Title: DNAJC9 (DnaJ heat shock protein family (Hsp40) member C9) in Sus scrofa [F1SU72]

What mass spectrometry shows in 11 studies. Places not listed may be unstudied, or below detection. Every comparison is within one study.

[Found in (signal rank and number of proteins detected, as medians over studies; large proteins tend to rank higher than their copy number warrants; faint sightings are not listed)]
  jejunum | rank 1100 of 3500 (1 study)
  oocytes | rank 790 of 1700 (1 study)
  anterior pituitary cells | rank 1800 of 6400 (1 study)
  distal colon | rank 1500 of 3200 (1 study)
  IPEC-J2 cells | rank 1200 of 2000 (1 study)
  liver | rank 2100 of 5600 (1 study)
  stomach fundus | rank 1300 of 2400 (1 study)
  IPEC-J2 cells (Sus scrofa with Salmonella enterica) | rank 1300 of 2100 (1 study)
  pancreatic ductal organoids | rank 2800 of 8300 (1 study)
  peripheral blood mononuclear cells | rank 1700 of 2800 (1 study)
  endometrium | rank 2400 of 5100 (1 study)
  cecum | rank 2300 of 3500 (1 study)
  pancreas | rank 3200 of 6500 (2 studies, 1900 to 4500)
  lung | rank 4200 of 6100 (1 study)